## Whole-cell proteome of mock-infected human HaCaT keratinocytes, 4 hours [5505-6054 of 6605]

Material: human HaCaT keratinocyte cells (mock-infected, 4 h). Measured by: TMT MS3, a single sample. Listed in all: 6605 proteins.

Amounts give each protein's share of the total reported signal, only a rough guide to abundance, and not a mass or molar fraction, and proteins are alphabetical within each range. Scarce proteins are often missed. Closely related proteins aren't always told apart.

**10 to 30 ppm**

| gene | accession |
| --- | --- |
| ABHD17C | Q6PCB6 |
| ABHD6 | Q9BV23 |
| ACD | Q96AP0 |
| ACOT8 | O14734 |
| ACYP1 | P07311 |
| ADAM15 | Q13444 |
| ADAT3 | Q96EY9 |
| ADCY3 | O60266 |
| ADCY9 | O60503 |
| ADD3 | Q9UEY8 |
| AGAP3 | Q96P47 |
| AGGF1 | Q8N302 |
| AGPAT3 | Q9NRZ7 |
| ALG11 | Q2TAA5 |
| ALKBH1 | Q13686 |
| ALS2 | Q96Q42 |
| AMACR | Q9UHK6 |
| AMPD3 | Q01432 |
| ANKRD13A | Q8IZ07 |
| ANKRD2 | Q9GZV1 |
| ANKRD49 | Q8WVL7 |
| ANKS6 | Q68DC2 |
| ANTKMT | Q9BQD7 |
| ANTXR2 | P58335 |
| ANXA8 | P13928 |
| AP1S2 | P56377 |
| APPL2 | Q8NEU8 |
| ARHGEF4 | Q9NR80 |
| ARHGEF40 | Q8TER5 |
| ARID5B | Q14865 |
| ARL8A | Q96BM9 |
| ASB3 | Q9Y575 |
| ASTE1 | Q2TB18 |
| ATM | Q13315 |
| ATP5MF | P56134 |
| ATP6V1F | Q16864 |
| AXL | P30530 |
| BACH1 | O14867 |
| BCAS3 | Q9H6U6 |
| BCL7B | Q9BQE9 |
| BCL7C | Q8WUZ0 |
| BICRA | Q9NZM4 |
| BID | P55957 |
| BLOC1S1 | P78537 |
| BLZF1 | Q9H2G9 |
| BMAL1 | O00327 |
| BNIP2 | Q12982 |
| BOLA1 | Q9Y3E2 |
| BRIP1 | Q9BX63 |
| BSDC1 | Q9NW68 |
| BTBD2 | Q9BX70 |
| C11orf68 | Q9H3H3 |
| C15orf39 | Q6ZRI6 |
| C18orf32 | Q8TCD1 |
| C19orf25 | Q9UFG5 |
| C19orf47 | Q8N9M1 |
| C1orf122 | Q6ZSJ8 |
| C4B | P0C0L5 |
| CA13 | Q8N1Q1 |
| CASP10 | Q92851 |
| CASP2 | P42575 |
| CAV2 | P51636 |
| CBFA2T2 | O43439 |
| CCDC117 | Q8IWD4 |
| CCDC127 | Q96BQ5 |
| CCDC167 | Q9P0B6 |
| CCDC32 | Q9BV29 |
| CCDC82 | Q8N4S0 |
| CCS | O14618 |
| CD58 | P19256 |
| CDAN1 | Q8IWY9 |
| CDC34 | P49427 |
| CDC42EP5 | Q6NZY7 |
| CDC42SE2 | Q9NRR3 |
| CELSR1 | Q9NYQ6 |
| CENPC | Q03188 |
| CENPS | Q8N2Z9 |
| CEP57 | Q86XR8 |
| CEP83 | Q9Y592 |
| CERS6 | Q6ZMG9 |
| CES2 | O00748 |
| CHCHD2 | Q9Y6H1 |
| CHCHD5 | Q9BSY4 |
| CHST11 | Q9NPF2 |
| CHST14 | Q8NCH0 |
| CINP | Q9BW66 |
| CLPTM1L | Q96KA5 |
| CMC1 | Q7Z7K0 |
| CNOT6L | Q96LI5 |
| COMMD4 | Q9H0A8 |
| COMMD8 | Q9NX08 |
| COMMD9 | Q9P000 |
| COP1 | Q8NHY2 |
| COPRS | Q9NQ92 |
| COQ5 | Q5HYK3 |
| COX19 | Q49B96 |
| CRBN | Q96SW2 |
| CRIPT | Q9P021 |
| CROCC | Q5TZA2 |
| CRY1 | Q16526 |
| CSPP1 | Q1MSJ5 |
| CTU1 | Q7Z7A3 |
| CUTC | Q9NTM9 |
| CYBA | P13498 |
| CYTH3 | O43739 |
| DAPK2 | Q9UIK4 |
| DAPK3 | O43293 |
| DBF4 | Q9UBU7 |
| DCAKD | Q8WVC6 |
| DCLRE1B | Q9H816 |
| DENND1A | Q8TEH3 |
| DERL2 | Q9GZP9 |
| DGUOK | Q16854 |
| DLG3 | Q92796 |
| DLGAP3 | O95886 |
| DMAC2L | Q99766 |
| DNAJC15 | Q9Y5T4 |
| DPP7 | Q9UHL4 |
| DROSHA | Q9NRR4 |
| DSG4 | Q86SJ6 |
| DYNC2I1 | Q8WVS4 |
| E2F8 | A0AVK6 |
| ECHDC3 | Q96DC8 |
| EEIG2 | Q5T8I3 |
| EFR3A | Q14156 |
| EIF2AK1 | Q9BQI3 |
| EIF2AK3 | Q9NZJ5 |
| EPHA4 | P54764 |
| EPHX2 | P34913 |
| ERCC2 | P18074 |
| ERCC6L2 | Q5T890 |
| ERI1 | Q8IV48 |
| EVI5 | O60447 |
| EVI5L | Q96CN4 |
| EXOG | Q9Y2C4 |
| EXOSC5 | Q9NQT4 |
| FAM117B | Q6P1L5 |
| FAM162A | Q96A26 |
| FAM20B | O75063 |
| FAM50A | Q14320 |
| FASTKD5 | Q7L8L6 |
| FBLL1 | A6NHQ2 |
| FBP1 | P09467 |
| FBXL20 | Q96IG2 |
| FBXL6 | Q8N531 |
| FBXO11 | Q86XK2 |
| FBXO3 | Q9UK99 |
| FBXW9 | Q5XUX1 |
| FCHSD2 | O94868 |
| FDX1 | P10109 |
| FDX2 | Q6P4F2 |
| FER | P16591 |
| FGD1 | P98174 |
| FGD4 | Q96M96 |
| FHIP1B | Q8N612 |
| FHIP2B | Q86V87 |
| FIS1 | Q9Y3D6 |
| FLRT3 | Q9NZU0 |
| FNTA | P49354 |
| FNTB | P49356 |
| FRS2 | Q8WU20 |
| GABPB1 | Q06547 |
| GALNS | P34059 |
| GALNT1 | Q10472 |
| GALNT6 | Q8NCL4 |
| GALT | P07902 |
| GATA2 | P23769 |
| GBP6 | Q6ZN66 |
| GEMIN2 | O14893 |
| GGCX | P38435 |
| GID4 | Q8IVV7 |
| GLRX | P35754 |
| GNB3 | P16520 |
| GNE | Q9Y223 |
| GNG10 | P50151 |
| GPN3 | Q9UHW5 |
| GPX1 | P07203 |
| GREB1L | Q9C091 |
| GRPEL2 | Q8TAA5 |
| GSKIP | Q9P0R6 |
| GSTZ1 | O43708 |
| GTSE1 | Q9NYZ3 |
| GULP1 | Q9UBP9 |
| GXYLT1 | Q4G148 |
| HABP4 | Q5JVS0 |
| HDAC6 | Q9UBN7 |
| HDDC2 | Q7Z4H3 |
| HERC5 | Q9UII4 |
| HES1 | Q14469 |
| HIF1AN | Q9NWT6 |
| HJURP | Q8NCD3 |
| HLA-E | P13747 |
| HMGXB3 | Q12766 |
| HUS1 | O60921 |
| IBA57 | Q5T440 |
| ICE1 | Q9Y2F5 |
| IFFO2 | Q5TF58 |
| IFT20 | Q8IY31 |
| IFT25 | Q9Y547 |
| IFT46 | Q9NQC8 |
| IFT70B | Q8N4P2 |
| IGF2 | P01344 |
| IGFBP3 | P17936 |
| ING3 | Q9NXR8 |
| INPP5K | Q9BT40 |
| INTS15 | Q96N11 |
| INTS6L | Q5JSJ4 |
| IQSEC1 | Q6DN90 |
| IRF5 | Q13568 |
| IRS1 | P35568 |
| ITFG1 | Q8TB96 |
| ITGB2 | P05107 |
| ITGB8 | P26012 |
| KAT5 | Q92993 |
| KCNAB2 | Q13303 |
| KCTD10 | Q9H3F6 |
| KCTD5 | Q9NXV2 |
| KDELR3 | O43731 |
| KDM6B | O15054 |
| KHDC4 | Q7Z7F0 |
| KHNYN | O15037 |
| KIAA0753 | Q2KHM9 |
| KIRREL1 | Q96J84 |
| KITLG | P21583 |
| KIZ | Q2M2Z5 |
| KLC3 | Q6P597 |
| KLHL7 | Q8IXQ5 |
| KLK10 | O43240 |
| KSR1 | Q8IVT5 |
| LAMP2 | P13473 |
| LDAF1 | Q96B96 |
| LENG8 | Q96PV6 |
| LGALSL | Q3ZCW2 |
| LGMN | Q99538 |
| LIAT1 | Q6ZQX7 |
| LIMK2 | P53671 |
| LIPA | P38571 |
| LRATD2 | Q96KN1 |
| LRP8 | Q14114 |
| LRRC58 | Q96CX6 |
| LRRC8E | Q6NSJ5 |
| LSM5 | Q9Y4Y9 |
| LXN | Q9BS40 |
| LYRM4 | Q9HD34 |
| LYSMD2 | Q8IV50 |
| LZTS2 | Q9BRK4 |
| MAB21L4 | Q08AI8 |
| MAFF | Q9ULX9 |
| MANBA | O00462 |
| MANBAL | Q9NQG1 |
| MAPDA | Q6DHV7 |
| MARF1 | Q9Y4F3 |
| MARVELD2 | Q8N4S9 |
| MAU2 | Q9Y6X3 |
| MAX | P61244 |
| MCAM | P43121 |
| MCM8 | Q9UJA3 |
| MCM9 | Q9NXL9 |
| MCTP2 | Q6DN12 |
| MEA1 | Q16626 |
| MEAF6 | Q9HAF1 |
| MECOM | Q03112 |
| MED31 | Q9Y3C7 |
| METTL17 | Q9H7H0 |
| MFF | Q9GZY8 |
| MGAT2 | Q10469 |
| MGST3 | O14880 |
| MICOS13 | Q5XKP0 |
| MIGA1 | Q8NAN2 |
| MLXIP | Q9HAP2 |
| MME | P08473 |
| MMGT1 | Q8N4V1 |
| MMP15 | P51511 |
| MNT | Q99583 |
| MOCS2 | O96007 |
| MPC2 | O95563 |
| MRGBP | Q9NV56 |
| MRM2 | Q9UI43 |
| MRNIP | Q6NTE8 |
| MRPL35 | Q9NZE8 |
| MRPS14 | O60783 |
| MRPS21 | P82921 |
| MT1X | P80297 |
| MTF1 | Q14872 |
| MTF2 | Q9Y483 |
| MTFMT | Q96DP5 |
| MTFR1 | Q15390 |
| MTX3 | Q5HYI7 |
| MUC16 | Q8WXI7 |
| MUTYH | Q9UIF7 |
| MYBL2 | P10244 |
| MZT1 | Q08AG7 |
| N4BP2L2 | Q92802 |
| NDRG2 | Q9UN36 |
| NDUFB8 | O95169 |
| NDUFS8 | O00217 |
| NEIL2 | Q969S2 |
| NEK4 | P51957 |
| NET1 | Q7Z628 |
| NEU1 | Q99519 |
| NFIC | P08651 |
| NHERF2 | Q15599 |
| NKAP | Q8N5F7 |
| NKAPD1 | Q6ZUT1 |
| NLRX1 | Q86UT6 |
| NOP9 | Q86U38 |
| NPHP3 | Q7Z494 |
| NR2C2 | P49116 |
| NRF1 | Q16656 |
| NSUN4 | Q96CB9 |
| NT5C3B | Q969T7 |
| NTN4 | Q9HB63 |
| NUBPL | Q8TB37 |
| NUDT19 | A8MXV4 |
| NUDT4 | Q9NZJ9 |
| NUDT8 | Q8WV74 |
| PALLD | Q8WX93 |
| PAN2 | Q504Q3 |
| PARP10 | Q53GL7 |
| PARS2 | Q7L3T8 |
| PCCA | P05165 |
| PCGF5 | Q86SE9 |
| PCIF1 | Q9H4Z3 |
| PDSS1 | Q5T2R2 |
| PDSS2 | Q86YH6 |
| PEF1 | Q9UBV8 |
| PFDN4 | Q9NQP4 |
| PHF20 | Q9BVI0 |
| PHF23 | Q9BUL5 |
| PI4K2B | Q8TCG2 |
| PIAS2 | O75928 |
| PIK3C2B | O00750 |
| PIK3R1 | P27986 |
| PISD | Q9UG56 |
| PKIG | Q9Y2B9 |
| PKNOX1 | P55347 |
| PLA2G15 | Q8NCC3 |
| PLA2G4A | P47712 |
| PLBD2 | Q8NHP8 |
| PLCG2 | P16885 |
| PLEKHM2 | Q8IWE5 |
| PLIN2 | Q99541 |
| PLP2 | Q04941 |
| PLSCR1 | O15162 |
| PM20D2 | Q8IYS1 |
| PNPLA4 | P41247 |
| POLE3 | Q9NRF9 |
| POLR3F | Q9H1D9 |
| PON2 | Q15165 |
| POU2F1 | P14859 |
| PPFIBP2 | Q8ND30 |
| PPP1R3D | O95685 |
| PPP2CA | P67775 |
| PPP2R2D | Q66LE6 |
| PPP2R3B | Q9Y5P8 |
| PPP2R5C | Q13362 |
| PPP3CB | P16298 |
| PRAF2 | O60831 |
| PRDM10 | Q9NQV6 |
| PRMT7 | Q9NVM4 |
| PRR14L | Q5THK1 |
| PRUNE1 | Q86TP1 |
| PSD4 | Q8NDX1 |
| PSMB9 | P28065 |
| PTDSS1 | P48651 |
| PTEN | P60484 |
| PTPN14 | Q15678 |
| PTTG1IP | P53801 |
| PUS3 | Q9BZE2 |
| PWWP2B | Q6NUJ5 |
| PYCARD | Q9ULZ3 |
| RAB22A | Q9UL26 |
| RAB23 | Q9ULC3 |
| RAB31 | Q13636 |
| RAB33B | Q9H082 |
| RAB4A | P20338 |
| RAD17 | O75943 |
| RAD54L2 | Q9Y4B4 |
| RAD9A | Q99638 |
| RANBP6 | O60518 |
| RANBP9 | Q96S59 |
| RASSF1 | Q9NS23 |
| RBKS | Q9H477 |
| RBM12B | Q8IXT5 |
| RBM47 | A0AV96 |
| RCC1L | Q96I51 |
| REEP4 | Q9H6H4 |
| RGS19 | P49795 |
| RHOBTB3 | O94955 |
| RIN3 | Q8TB24 |
| RIOK1 | Q9BRS2 |
| RNASEH1 | O60930 |
| RNASEH2C | Q8TDP1 |
| RNF13 | O43567 |
| RNF135 | Q8IUD6 |
| RNF138 | Q8WVD3 |
| RNF14 | Q9UBS8 |
| RNF149 | Q8NC42 |
| RPL36A | P83881 |
| RPP21 | Q9H633 |
| RPP25 | Q9BUL9 |
| RPS6KC1 | Q96S38 |
| RSPRY1 | Q96DX4 |
| RSRC1 | Q96IZ7 |
| RTTN | Q86VV8 |
| RUFY3 | Q7L099 |
| RUNDC1 | Q96C34 |
| RUSC1 | Q9BVN2 |
| RWDD1 | Q9H446 |
| RWDD3 | Q9Y3V2 |
| S100P | P25815 |
| SAPCD2 | Q86UD0 |
| SBF1 | O95248 |
| SCFD2 | Q8WU76 |
| SCLY | Q96I15 |
| SCNM1 | Q9BWG6 |
| SCO2 | O43819 |
| SCRN3 | Q0VDG4 |
| SDF2 | Q99470 |
| SEC22B | O75396 |
| SEC61B | P60468 |
| SELENOF | O60613 |
| SENP8 | Q96LD8 |
| SEPSECS | Q9HD40 |
| SEPTIN6 | Q14141 |
| SERINC3 | Q13530 |
| SERPINE1 | P05121 |
| SETMAR | Q53H47 |
| SFR1 | Q86XK3 |
| SFXN2 | Q96NB2 |
| SH2D3A | Q9BRG2 |
| SH3KBP1 | Q96B97 |
| SIPA1L1 | O43166 |
| SLC12A9 | Q9BXP2 |
| SLC25A15 | Q9Y619 |
| SLC25A20 | O43772 |
| SLC25A36 | Q96CQ1 |
| SLC30A1 | Q9Y6M5 |
| SLC35C1 | Q96A29 |
| SLC35F6 | Q8N357 |
| SLC39A11 | Q8N1S5 |
| SLC43A3 | Q8NBI5 |
| SLCO3A1 | Q9UIG8 |
| SMDT1 | Q9H4I9 |
| SMPD2 | O60906 |
| SNX15 | Q9NRS6 |
| SOCS2 | O14508 |
| SOCS6 | O14544 |
| SP140 | Q13342 |
| SPC25 | Q9HBM1 |
| SPINDOC | Q9BUA3 |
| SPRR2A | P35326 |
| SS18 | Q15532 |
| STAMBPL1 | Q96FJ0 |
| STARD7 | Q9NQZ5 |
| STIL | Q15468 |
| STK11 | Q15831 |
| STK17A | Q9UEE5 |
| STMN3 | Q9NZ72 |
| STON2 | Q8WXE9 |
| STX18 | Q9P2W9 |
| STXBP5 | Q5T5C0 |
| SYNE3 | Q6ZMZ3 |
| SYTL2 | Q9HCH5 |
| TAF10 | Q12962 |
| TARBP2 | Q15633 |
| TBC1D13 | Q9NVG8 |
| TCEAL1 | Q15170 |
| TCEANC2 | Q96MN5 |
| TDRP | Q86YL5 |
| TEAD3 | Q99594 |
| TECPR2 | O15040 |
| TESMIN | Q9Y4I5 |
| TEX264 | Q9Y6I9 |
| TFPT | P0C1Z6 |
| TIA1 | P31483 |
| TICAM2 | Q86XR7 |
| TIMP1 | P01033 |
| TMEM120A | Q9BXJ8 |
| TMEM126B | Q8IUX1 |
| TMEM237 | Q96Q45 |
| TMEM238 | C9JI98 |
| TMEM51 | Q9NW97 |
| TMPRSS4 | Q9NRS4 |
| TMT1A | Q9H8H3 |
| TNFAIP2 | Q03169 |
| TNFRSF21 | O75509 |
| TNK2 | Q07912 |
| TNKS | O95271 |
| TOR4A | Q9NXH8 |
| TPD52L1 | Q16890 |
| TPPP3 | Q9BW30 |
| TPRG1L | Q5T0D9 |
| TPRKB | Q9Y3C4 |
| TRAM1 | Q15629 |
| TRAPPC6B | Q86SZ2 |
| TRIM14 | Q14142 |
| TRIM62 | Q9BVG3 |
| TRMT61B | Q9BVS5 |
| TRUB2 | O95900 |
| TSEN54 | Q7Z6J9 |
| TSPAN1 | O60635 |
| TSPAN14 | Q8NG11 |
| TSTD2 | Q5T7W7 |
| TTC14 | Q96N46 |
| TTC19 | Q6DKK2 |
| TTC3 | P53804 |
| TTC39C | Q8N584 |
| TTLL5 | Q6EMB2 |
| TUBE1 | Q9UJT0 |
| TUBGCP4 | Q9UGJ1 |
| TULP2 | O00295 |
| TXNDC16 | Q9P2K2 |
| TXNRD3 | Q86VQ6 |
| UBAC2 | Q8NBM4 |
| UBP1 | Q9NZI7 |
| UBTD2 | Q8WUN7 |
| UHRF2 | Q96PU4 |
| UIMC1 | Q96RL1 |
| UNC93B1 | Q9H1C4 |
| UQCC2 | Q9BRT2 |
| USP13 | Q92995 |
| USP25 | Q9UHP3 |
| USP33 | Q8TEY7 |
| USP53 | Q70EK8 |
| VAMP2 | P63027 |
| VAMP3 | Q15836 |
| VPS28 | Q9UK41 |
| WASH6P | Q9NQA3 |
| WDR19 | Q8NEZ3 |
| WDR20 | Q8TBZ3 |
| WDSUB1 | Q8N9V3 |
| WEE1 | P30291 |
| WWC2 | Q6AWC2 |
| XPO6 | Q96QU8 |
| YIPF4 | Q9BSR8 |
| ZBTB7A | O95365 |
| ZFAND1 | Q8TCF1 |
| ZFAND6 | Q6FIF0 |
| ZFHX4 | Q86UP3 |
| ZFP36L1 | Q07352 |
| ZFP36L2 | P47974 |
| ZFPL1 | O95159 |
| ZHX3 | Q9H4I2 |
| ZNF407 | Q9C0G0 |
| ZNF428 | Q96B54 |
| ZNF511 | Q8NB15 |
| ZNF787 | Q6DD87 |
| ZRSR2 | Q15696 |
| ZZZ3 | Q8IYH5 |